Staphylococcus aureus Isochorismatase (entB)

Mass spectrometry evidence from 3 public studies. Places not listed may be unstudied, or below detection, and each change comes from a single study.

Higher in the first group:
  crizotinib (0.5x MIC, 2 h) vs untreated — S. aureus Newman cultured in TSB — 3.2x (n=3)
  16 h vs 3 h of growth — cells of Staphylococcus aureus USA300 LAC grown in TSB — 1.7x (n=4)

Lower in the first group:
  6 µM L15 (5 h) vs DMSO — Staphylococcus aureus USA300 Lac (JE2) cells — 2x (n=4)